Title: Ig delta chain C region secreted form (P01881), Mus musculus

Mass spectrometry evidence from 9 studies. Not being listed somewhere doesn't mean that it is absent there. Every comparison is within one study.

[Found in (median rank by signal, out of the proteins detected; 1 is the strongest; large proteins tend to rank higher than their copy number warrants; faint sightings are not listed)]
- spleen B cells [rank 710 of 5300 (1 study)]
- spleen [rank 1000 of 3700 (5 studies, 610 to 2100)]
- activated splenocytes [rank 3300 of 5000 (1 study)]

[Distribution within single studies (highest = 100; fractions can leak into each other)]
- spleen 100

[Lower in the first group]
- activated vs naive, in primary B cells from mouse lymph nodes: 4.7× (n=3)
- cold (5 °C) vs thermoneutral (30 °C), 3 weeks, in subcutaneous white adipose tissue of male C57BL/6J mice: 1.6× (n=5)

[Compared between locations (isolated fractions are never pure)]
- thymus vs spleen, in Mus musculus: quantified only in spleen (n=3)